# 2-Oxoisovaleric acid

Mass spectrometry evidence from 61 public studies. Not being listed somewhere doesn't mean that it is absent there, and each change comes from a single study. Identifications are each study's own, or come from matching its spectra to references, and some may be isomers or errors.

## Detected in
• blood plasma (Homo sapiens)  7 studies
• blood plasma (Mus musculus)  5 studies
• blood serum (Mus musculus)  5 studies
• feces (Homo sapiens)  4 studies
• blood serum (Homo sapiens)  3 studies
• K562 cells (Homo sapiens)  3 studies
• cerebrospinal fluid (Mus musculus)  3 studies
• cerebrospinal fluid (Homo sapiens)  2 studies
• cultured cells (Saccharomyces cerevisiae)  2 studies
• whole animal (Caenorhabditis elegans)  1 study
• cultured cells (Escherichia coli)  1 study
• saliva (Homo sapiens)  1 study
• HT-1080 cells (Homo sapiens)  1 study
• thyroid (Homo sapiens)  1 study
• skin-derived cells (Homo sapiens)  1 study
• MIA PaCa-2 cells (Homo sapiens)  1 study
• HEK293T cells (Homo sapiens)  1 study
• MDA-MB-231 cells (Homo sapiens)  1 study
• IMR-90 cells (Homo sapiens)  1 study
• A-498 cells (Homo sapiens)  1 study
• UMRC-2 cells (Homo sapiens)  1 study
• UMRC-6 cells (Homo sapiens)  1 study
• clear cell renal cell carcinoma (Homo sapiens)  1 study
• kidney (Homo sapiens)  1 study
• bone marrow (Mus musculus)  1 study
• feces (Mus musculus)  1 study
• feces (Mus musculus with Bacteroides acidifaciens)  1 study
• feces (Mus musculus with Clostridia)  1 study
• feces (Mus musculus with Escherichia coli)  1 study
• quadriceps muscle (Mus musculus)  1 study
• urine (Mus musculus)  1 study
• urine (Mus musculus with Clostridium sporogenes)  1 study
• hematopoietic stem and progenitor cells (Mus musculus)  1 study
• cecum (Mus musculus)  1 study
• Fh1fl/fl cells (Mus musculus)  1 study
• Fh1-/- cells (Mus musculus)  1 study
• kidney epithelial cells (Mus musculus)  1 study
• CD8+ T cells (Mus musculus)  1 study
• MEL cells (Mus musculus)  1 study
• Pfa1 cells (Mus musculus)  1 study
• gastrocnemius muscle (Mus musculus)  1 study
• extensor digitorum longus muscle (Mus musculus)  1 study
• soleus muscle (Mus musculus)  1 study
• brown adipose tissue (Mus musculus)  1 study
• 3T3-L1 cells (Mus musculus)  1 study
• portal vein plasma (Mus musculus)  1 study
• cecal contents (Mus musculus)  1 study
• small cell lung cancer cells (Mus musculus)  1 study
• cultured cells (Streptococcus oralis)  1 study
• feces (microbial community with Homo sapiens)  1 study

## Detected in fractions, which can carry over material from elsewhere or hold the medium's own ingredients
• cardiac fibroblasts, culture medium (Homo sapiens)  1 study
• culture medium (Homo sapiens)  1 study
• culture medium (Mus musculus)  1 study

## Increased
• mouse 3T3-L1 cells; MDI differentiation day 2 vs undifferentiated: 2.3-fold (n=3)
• mouse 3T3-L1 cells; MDI differentiation day 4 vs undifferentiated: 10-fold (n=3)
• mouse 3T3-L1 cells; MDI differentiation day 8 vs undifferentiated: 3.5-fold (n=3)
• mouse 3T3-L1 cells; day 7 of differentiation vs day 0, control siRNA: 2.6-fold (n=3)
• mouse 3T3-L1 cells; dimethyl-α-KG vs none, Idh3b siRNA, day 7 of differentiation: 2.8-fold (n=3)
• blood plasma of Malian individuals infected with Plasmodium falciparum; febrile malaria in transmission season vs asymptomatic infection at end of dry season: 2-fold (n=12)
• cecal contents of male 129S6 mice fed a high-fat diet vs cecal contents of male C57BL/6J mice fed a high-fat diet; 129S6 vs C57BL/6J: 2.9-fold (n=6)
• met6 knockout Saccharomyces cerevisiae CEN.PK cells; 4 h methionine removal vs 0 h (methionine-supplemented): 3-fold (n=3)
• met6 knockout Saccharomyces cerevisiae CEN.PK cells; 15 h methionine removal vs 0 h (methionine-supplemented): 3.4-fold (n=3)
• SAM1 SAM2 double-knockout Saccharomyces cerevisiae cells (CEN.PK); 4 h after SAM withdrawal vs 0 h: 4.5-fold (n=3)
• SAM1 SAM2 double-knockout Saccharomyces cerevisiae cells (CEN.PK); 6 h after SAM withdrawal vs 0 h: 8.4-fold (n=3)
• SAM1 SAM2 double-knockout Saccharomyces cerevisiae cells (CEN.PK); 15 h after SAM withdrawal vs 0 h: 3.4-fold (n=3)
• complete vascular smooth muscle cell growth medium vs complete vascular smooth muscle cell growth medium, not exposed to cells; medium conditioned 24 h by pulmonary artery smooth muscle cells vs fresh growth medium: quantified only in conditioned medium (n=3)
• feces of infants and young children; age 2 months vs birth: 2-fold (n=40)
• human HEK293T cells; UQCRC1 knockout vs wild type: 2.5-fold (n=6)
• mouse erythroleukemia (MEL) cells in culture; 100 nM folic acid for 2 days vs 2,000 nM folic acid: 1.7-fold (n=4)

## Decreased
• mouse 3T3-L1 cells; Idh3b siRNA vs control siRNA, day 7 of differentiation: 10-fold (n=3)
• cerebrospinal fluid of adult NOD-SCID mice; CNS leukemia vs healthy control: 1.8-fold (n=4)
• feces of germ-free C57BL/6 mice; Bacteroides acidifaciens colonization vs germ-free: 8.6-fold (n=4)
• feces of germ-free C57BL/6 mice; Clostridia consortium colonization vs germ-free: 4.1-fold (n=4)
• feces of germ-free C57BL/6 mice; Escherichia coli colonization vs germ-free: 9.3-fold (n=3)
• human K562 cells; 20 nM vs 2000 nM folic acid for 48 h: 1.5-fold (n=3)
• Fh1 floxed mouse kidney epithelial cells expressing Cas9; Fh1 knockout vs Fh1 floxed, both with Cas9 only: 1.5-fold (n=3)
• human UMRC-6 clear cell renal carcinoma cells expressing CRISPR guides; SLC1A1 knockout vs non-targeting control guide: 2.2-fold (n=3)